Title: Homo sapiens AKIRIN1 Akirin-1

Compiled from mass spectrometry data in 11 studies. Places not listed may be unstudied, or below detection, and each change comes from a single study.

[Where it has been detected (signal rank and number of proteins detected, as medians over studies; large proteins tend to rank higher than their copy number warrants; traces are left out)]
* iPSC-derived cardiomyocytes | rank 5400 of 11000 (1 study)

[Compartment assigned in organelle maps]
* nucleus | NCI-H2009 cells

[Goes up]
* human HEK293T cells | MG132 vs DMSO in complete medium | quantified only in MG132 complete (n=4)
* human HEK293T cells | MG132 vs DMSO in cysteine-free medium | quantified only in MG132 cys-free (n=4)
* human HFFF-TERT fibroblasts | MG132 (from 2 h after infection) vs no MG132, in vaccinia virus infection at 12 h | 3.4-fold (n=3)
* human KASUMI-10 acute lymphoblastic leukemia cells | triciribine (6 h) vs DMSO (6 h) | 1.3-fold (n=4)
* human OPM2 multiple myeloma cells | 100 nM carfilzomib (4 h) vs DMSO | 2.5-fold (n=3)
* human OPM2 multiple myeloma cells | 3 nM carfilzomib (16 h) vs DMSO | 3.5-fold (n=3)

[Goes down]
* human A549 lung epithelial cells | A. baumannii outer membrane vesicles (100 μg/ml, 3 h) vs PBS | 2.9-fold (n=5)
* human hiPSC-derived Ngn2-induced neurons vs human hiPSCs | Ngn2-induced neurons (18 days) vs hiPSCs | 13-fold (n=2)
* human NCI-H1944 lung adenocarcinoma cells | IFN-γ (24 h) vs no IFN-γ, both with PTP4A1 siRNA | 1.5-fold (n=3)
* human NCI-H1944 lung adenocarcinoma cells | IFN-γ (48 h) vs no IFN-γ, both with PTP4A1 siRNA | 1.4-fold (n=3)

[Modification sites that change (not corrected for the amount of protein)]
* S22 phosphorylation (Q9H9L7): human HCT116 cells | Salmonella infection (30 min) vs uninfected | 1.7-fold lower (n=3)
* S22 phosphorylation (Q9H9L7): human PANC-1 pancreatic carcinoma cells | vvDD-IL2 vaccinia virus infection vs mock | 1.9-fold lower (n=4)
* T72 phosphorylation (Q9H9L7): human BL-2 Burkitt lymphoma cells | 30 min anti-IgM stimulation vs unstimulated, both with DMSO solvent | 1.7-fold lower (n=2)